## YflT domain-containing protein (SAOUHSC_00371), Staphylococcus aureus

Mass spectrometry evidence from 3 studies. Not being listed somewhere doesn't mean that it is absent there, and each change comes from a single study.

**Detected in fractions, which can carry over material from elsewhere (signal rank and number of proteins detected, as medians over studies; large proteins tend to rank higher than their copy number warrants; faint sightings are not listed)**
- cultured cells, cell surface | rank 55 of 750 (1 study)

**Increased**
- ciprofloxacin-resistant Staphylococcus aureus (strain NCTC 8325 background); A549 cell infection environment vs TSB medium: 1.6-fold (n=3)

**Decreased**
- Staphylococcus aureus USA300 JE2 strains grown in Mueller-Hinton broth; monensin-resistant mutant 2 vs susceptible parent strain: 1.5-fold (n=2)
- Staphylococcus aureus USA300 JE2 strains grown in Mueller-Hinton broth; monensin-resistant mutant 4 vs susceptible parent strain: 1.8-fold (n=2)